**Drosophila melanogaster Dmel\CG7084 (RH23644p)**

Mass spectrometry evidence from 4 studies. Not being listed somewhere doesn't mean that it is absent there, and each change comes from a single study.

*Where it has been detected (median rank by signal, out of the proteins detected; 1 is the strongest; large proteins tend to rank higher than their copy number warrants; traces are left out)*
  head [rank 3000 of 5800 (2 studies, 2300 to 3700)]
  prepupa [rank 4400 of 6900 (1 study)]

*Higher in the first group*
  fat body of third instar Drosophila melanogaster larvae | POLγ exonuclease-deficient mtDNA mutator vs tamas wild-type control | 7.6x (n=4)